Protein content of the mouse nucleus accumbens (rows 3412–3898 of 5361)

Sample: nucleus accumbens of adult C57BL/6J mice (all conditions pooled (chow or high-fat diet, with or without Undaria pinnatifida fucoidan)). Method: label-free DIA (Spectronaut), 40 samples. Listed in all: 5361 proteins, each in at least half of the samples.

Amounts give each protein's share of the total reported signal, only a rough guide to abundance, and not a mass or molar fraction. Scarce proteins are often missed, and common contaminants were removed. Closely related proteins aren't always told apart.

Uap1: 18 ppm; Dennd10: 18 ppm; Mecp2: 17 ppm; Dusp28: 17 ppm; Tns1: 17 ppm; Pcif1: 17 ppm; Mical1: 17 ppm; Apba2: 17 ppm; Bmerb1: 17 ppm; Cnot2: 17 ppm; Rprd1b: 17 ppm; Nup54: 17 ppm; Zbtb8os: 17 ppm; Eefsec: 17 ppm.
Eef1akmt1: 17 ppm; Anapc1: 17 ppm; Bola2: 17 ppm; Nqo2: 17 ppm; Srrm2: 17 ppm; Prps2: 17 ppm; Cdk14: 17 ppm; Kcnq2: 17 ppm; Otulin: 17 ppm; Mff: 17 ppm; Trmt6: 17 ppm; Mtfp1: 17 ppm; Nup107: 17 ppm; Irf2bpl: 17 ppm.
Cxx1c: 17 ppm; Habp4: 17 ppm; Ryr1: 17 ppm; Cacnb3: 17 ppm; Itgb2: 17 ppm; Afg1l: 17 ppm; Acat3: 17 ppm; Kcnip2: 17 ppm; Lipa: 17 ppm; Eif2ak4: 17 ppm; Pik3cb: 17 ppm; Cert1: 17 ppm; Mettl13: 17 ppm; Ppp1r16a: 17 ppm.
Prkag2: 17 ppm; Zng1: 17 ppm; Asphd2: 17 ppm; Eno3: 17 ppm; Hikeshi: 17 ppm; Gpr26: 17 ppm; Grid1: 17 ppm; Fhip2a: 17 ppm; Atp9a: 17 ppm; Tsc1: 17 ppm; Lmna: 17 ppm; Shtn1: 17 ppm; Rpe: 17 ppm; Lancl3: 17 ppm.
Tbpl1: 17 ppm; Mtss2: 17 ppm; Ccdc93: 17 ppm; Tspyl4: 17 ppm; Ufsp2: 17 ppm; Pcbd2: 17 ppm; Tub: 17 ppm; Dnajc3: 17 ppm; Poglut1: 17 ppm; Mtpap: 17 ppm; Gltp: 17 ppm; Kcnip4: 17 ppm; Heatr5b: 17 ppm; Col12a1: 17 ppm.
Mvd: 17 ppm; Vps8: 17 ppm; Pcbd1: 17 ppm; Naa10: 17 ppm; Stx17: 17 ppm; Cdc42se2: 17 ppm; Naprt: 17 ppm; Ngly1: 17 ppm; Gca: 17 ppm; Mrpl46: 17 ppm; Slitrk1: 17 ppm; Alyref: 17 ppm; Pank2: 17 ppm; Kcnab1: 17 ppm.
Tbc1d22a: 17 ppm; Arhgdib: 17 ppm; Akt1: 17 ppm; Sema4b: 17 ppm; Atp6v1g1: 17 ppm; Cnot7: 17 ppm; Coq5: 17 ppm; Samd14: 16 ppm; Becn1: 16 ppm; Adcyap1r1: 16 ppm; Prkab2: 16 ppm; Selenoi: 16 ppm; Itch: 16 ppm; Arhgef1: 16 ppm.
Bsdc1: 16 ppm; Pgm2: 16 ppm; Cdh10: 16 ppm; Unc119: 16 ppm; Trim9: 16 ppm; Otud7b: 16 ppm; Nudt16l1: 16 ppm; Cmtr1: 16 ppm; Fam3c: 16 ppm; Gabbr2: 16 ppm; Cpsf7: 16 ppm; Kidins220: 16 ppm; Ppp1r1a: 16 ppm; Fryl: 16 ppm.
Naaa: 16 ppm; Npepl1: 16 ppm; Ythdf3: 16 ppm; Ppox: 16 ppm; Tmed7: 16 ppm; Tenm4: 16 ppm; Tubgcp4: 16 ppm; Ccdc136: 16 ppm; Fmo1: 16 ppm; Dlgap3: 16 ppm; Washc2: 16 ppm; Tspan7: 16 ppm; Tia1: 16 ppm; Rps27a: 16 ppm.
Sptbn4: 16 ppm; Cptp: 16 ppm; Elp6: 16 ppm; Acin1: 16 ppm; Etnppl: 16 ppm; Rpa1: 16 ppm; Etnk1: 16 ppm; F11r: 16 ppm; Micu1: 16 ppm; Rgs9: 16 ppm; Dcaf8: 16 ppm; Snx16: 16 ppm; Nid1: 16 ppm; Fchsd2: 16 ppm.
Papss2: 16 ppm; Ttc39b: 16 ppm; Pde4b: 16 ppm; Upf2: 16 ppm; Map4k2: 16 ppm; Dnajc13: 16 ppm; Adck1: 16 ppm; Yjefn3: 16 ppm, detected in 39 of 40; Ufl1: 16 ppm; Sec14l1: 16 ppm; Dusp19: 16 ppm; Coa3: 16 ppm; Slc5a7: 16 ppm; Fam91a1: 16 ppm.
Ppp1r11: 16 ppm; Kazn: 16 ppm; Pcdhgc5: 16 ppm; Rmnd5a: 16 ppm; Gbas: 16 ppm; Wdr41: 16 ppm; Igsf9b: 16 ppm; Alg1: 16 ppm; Pcdh10: 16 ppm; Nrp2: 16 ppm; Kcnma1: 16 ppm; Ubxn2b: 16 ppm; Atp13a1: 16 ppm; H1-0: 16 ppm.
Csmd1: 16 ppm; Glcci1: 16 ppm; Mtnd1: 16 ppm; Ccdc124: 16 ppm; Dusp23: 16 ppm; Htatsf1: 16 ppm; Scpep1: 16 ppm; Dhx9: 16 ppm; Aifm2: 16 ppm; Commd5: 16 ppm; Frrs1l: 16 ppm; Kcnd3: 16 ppm; Snx7: 16 ppm; Nrn1: 16 ppm.
Ksr2: 16 ppm; Kif1b: 15 ppm; Dennd6b: 15 ppm; Tcaf1: 15 ppm; Urm1: 15 ppm; Tpm2: 15 ppm; mt-Nd5: 15 ppm; Glrx2: 15 ppm; Lrfn1: 15 ppm; Atox1: 15 ppm; Ablim2: 15 ppm; Cacnb4: 15 ppm; Grwd1: 15 ppm, detected in 36 of 40; Mprip: 15 ppm.
Ubxn4: 15 ppm; Lamtor5: 15 ppm; Csnk1g1: 15 ppm; Ptpn1: 15 ppm; Aaas: 15 ppm; Crybb1: 15 ppm; Alg11: 15 ppm; Gch1: 15 ppm; Lman2l: 15 ppm; Renbp: 15 ppm; Tmem68: 15 ppm; Itga6: 15 ppm; Ppp1r12c: 15 ppm; Efnb1: 15 ppm.
Wdr6: 15 ppm; Srp9: 15 ppm; Coq7: 15 ppm; Thnsl2: 15 ppm; Ubr5: 15 ppm; Epdr1: 15 ppm; Amer2: 15 ppm; Stam2: 15 ppm; Ferry3: 15 ppm; Nlrp4a: 15 ppm; Micall1: 15 ppm; Ssr4: 15 ppm; Gnpat: 15 ppm; Ahi1: 15 ppm.
Arhgef18: 15 ppm; Pkn1: 15 ppm; C1qb: 15 ppm; Cdc16: 15 ppm; Mea1: 15 ppm; Lppr2: 15 ppm; Slc39a6: 15 ppm; Timm22: 15 ppm; Fxr1: 15 ppm; Spred1: 15 ppm; Sema4d: 15 ppm; Cpne3: 15 ppm; Crppa: 15 ppm; Ighg2c: 15 ppm, detected in 37 of 40.
Atp9b: 15 ppm; Mta2: 15 ppm; Alkbh6: 15 ppm; Thyn1: 15 ppm; Fez1: 15 ppm; Zpr1: 15 ppm; Il1rapl1: 15 ppm; Garnl3: 15 ppm; Rbm25: 15 ppm; Armh3: 15 ppm; Wwox: 15 ppm; Selenom: 15 ppm; Hmbs: 15 ppm; Adpgk: 15 ppm.
Vps39: 15 ppm; Lamp1: 15 ppm; Mia2: 15 ppm; Kcnj3: 15 ppm; Washc3: 15 ppm; Gfm2: 15 ppm; Faim: 15 ppm; Actl6a: 15 ppm; Tbc1d22b: 15 ppm; Dennd4b: 15 ppm; Arhgap23: 15 ppm; Cx3cl1: 15 ppm; Ube2v1: 15 ppm; Aldh1a2: 15 ppm.
Sdk2: 15 ppm; Agrn: 15 ppm; Mrpl4: 15 ppm; Tagln2: 15 ppm; Hapln2: 15 ppm; Zfand2b: 15 ppm; Map7: 15 ppm; Exoc6: 15 ppm; Mindy2: 15 ppm; Serpinc1: 14 ppm; Wdr20: 14 ppm; Trim46: 14 ppm; Glb1: 14 ppm; Yrdc: 14 ppm.
Prpf40b: 14 ppm; Hscb: 14 ppm; Ag2: 14 ppm; Ubl7: 14 ppm; Ntng2: 14 ppm; Magoh: 14 ppm; Zw10: 14 ppm; Gpr162: 14 ppm; Vamp7: 14 ppm; Prpf4: 14 ppm; Cab39l: 14 ppm; Prrc2c: 14 ppm; Dgkz: 14 ppm; Mon1a: 14 ppm.
Spag7: 14 ppm; Galt: 14 ppm; Mast3: 14 ppm; Pofut1: 14 ppm; Golga5: 14 ppm; Psme1: 14 ppm; Wdr17: 14 ppm; Hap1: 14 ppm; Scg3: 14 ppm; Slc39a12: 14 ppm; Alg5: 14 ppm; Upf3b: 14 ppm; Anapc2: 14 ppm; Aldh3b1: 14 ppm.
Cr1l: 14 ppm; Mtr: 14 ppm; Luc7l3: 14 ppm; Itpk1: 14 ppm; Emc7: 14 ppm; Adhfe1: 14 ppm; Pacsin3: 14 ppm; Iscu: 14 ppm; Fars2: 14 ppm; Anxa4: 14 ppm; Hemk2: 14 ppm; Noct: 14 ppm; Msrb2: 14 ppm; Mtres1: 14 ppm.
Fbxo6: 14 ppm; Shd: 14 ppm; Uprt: 14 ppm; Xpo6: 14 ppm; Dnajb11: 14 ppm; Ndufb11: 14 ppm; Klhl9: 14 ppm; Lmf2: 14 ppm; Mindy1: 14 ppm; Itih3: 14 ppm; Srsf5: 14 ppm; Rprd1a: 14 ppm; Cox20: 14 ppm; Mrpl9: 14 ppm.
Rims1: 14 ppm; Emc1: 14 ppm; Lbh: 14 ppm; Smarce1: 14 ppm; Lman1: 14 ppm; Larp6: 14 ppm; Nptx2: 14 ppm; Rapgef1: 14 ppm; Dop1b: 14 ppm; Cog2: 14 ppm; B3gat3: 14 ppm; Cmip: 14 ppm; Cyp2j9: 14 ppm; Tomm22: 14 ppm.
Spire1: 14 ppm; Nop58: 14 ppm, detected in 38 of 40; Pum1: 14 ppm; Fcho2: 14 ppm; Ptp4a1: 14 ppm; Deptor: 14 ppm; Luc7l2: 14 ppm; Vps37a: 14 ppm; Shisa7: 14 ppm; Atp6ap2: 14 ppm; Irf2bp1: 14 ppm; Ift22: 14 ppm; Tp53rkb: 14 ppm; Itgb5: 14 ppm.
Aftph: 14 ppm; Ythdf1: 14 ppm; Ndufc2: 14 ppm; Mta1: 14 ppm; Bcam: 14 ppm; Rps6kc1: 14 ppm; Jam2: 14 ppm, detected in 39 of 40; Abcb10: 14 ppm; Cisd2: 14 ppm; Mrps35: 14 ppm; Rgs10: 14 ppm; Gm20425: 14 ppm; Cntn3: 14 ppm; Nsg2: 14 ppm.
Mrps25: 14 ppm; Mcrip1: 14 ppm; Kcmf1: 14 ppm; Mtrex: 14 ppm; Stk26: 14 ppm; Cavin2: 14 ppm; Mrpl10: 14 ppm; Lrrc58: 14 ppm; Rps29: 13 ppm; Lipe: 13 ppm; Cacna1e: 13 ppm; Nhlrc2: 13 ppm; Kiaa0319l: 13 ppm; Pih1d1: 13 ppm.
Slc30a9: 13 ppm; Fuca1: 13 ppm; Tra2a: 13 ppm, detected in 39 of 40; Hnrnph3: 13 ppm; Tle5: 13 ppm; Mrps30: 13 ppm; Iqsec3: 13 ppm; Smc1a: 13 ppm; Snx32: 13 ppm; Dhps: 13 ppm; Golph3: 13 ppm; Nap1l5: 13 ppm; Ndufa8: 13 ppm; Hmgb2: 13 ppm.
Nxn: 13 ppm; Tstd3: 13 ppm; Thg1l: 13 ppm; Derl1: 13 ppm; Fbxo41: 13 ppm; Cog7: 13 ppm; Tmed2: 13 ppm; Gprasp2: 13 ppm; Sdcbp: 13 ppm; Pgm5: 13 ppm; Limch1: 13 ppm; Ppil1: 13 ppm; Tatdn1: 13 ppm; Tbc1d7: 13 ppm.
Mtdh: 13 ppm; Trappc14: 13 ppm; Homer2: 13 ppm; Ap1g2: 13 ppm; Mrpl38: 13 ppm; Strada: 13 ppm; Ulk3: 13 ppm; Enpp4: 13 ppm; Ogfrl1: 13 ppm; Snf8: 13 ppm; Pkig: 13 ppm; Trappc13: 13 ppm; Pcdh7: 13 ppm; Ncbp1: 13 ppm.
Smug1: 13 ppm; Skic3: 13 ppm; Mrpl13: 13 ppm; Timmdc1: 13 ppm; Nbas: 13 ppm; Podxl2: 13 ppm; Ripor2: 13 ppm; Nubp1: 13 ppm; Ankrd29: 13 ppm; Ilkap: 13 ppm; Tm9sf3: 13 ppm; Uqcc2: 13 ppm; Vps37c: 13 ppm; Myo9a: 13 ppm.
Kcnc2: 13 ppm; Cnot3: 13 ppm; Pmvk: 13 ppm; Pofut2: 13 ppm; Gpld1: 13 ppm; Cog8: 13 ppm; Rgs20: 13 ppm; Matk: 13 ppm; Slc4a3: 13 ppm; Srpra: 13 ppm; Slc23a2: 13 ppm; Tnc: 13 ppm; Qtrt2: 13 ppm; Naa20: 13 ppm.
Mrpl1: 13 ppm; Ppp2r2b: 13 ppm; Ncstn: 13 ppm; Cacna1b: 13 ppm; Rundc3b: 13 ppm; Adgrl2: 13 ppm; Tjp2: 13 ppm; Rwdd4: 13 ppm; Kif3b: 13 ppm; Snx19: 13 ppm; Enpep: 13 ppm; Ranbp6: 13 ppm; Pds5a: 13 ppm; Cox6b1: 13 ppm.
Ccdc177: 13 ppm; Hddc3: 13 ppm, detected in 39 of 40; Bag1: 13 ppm, detected in 38 of 40; Gramd1b: 13 ppm; Zfand1: 13 ppm; Cdh11: 13 ppm; Cnpy4: 13 ppm; Snu13: 13 ppm; Fbln1: 13 ppm; Erap1: 13 ppm; Ndufa2: 13 ppm.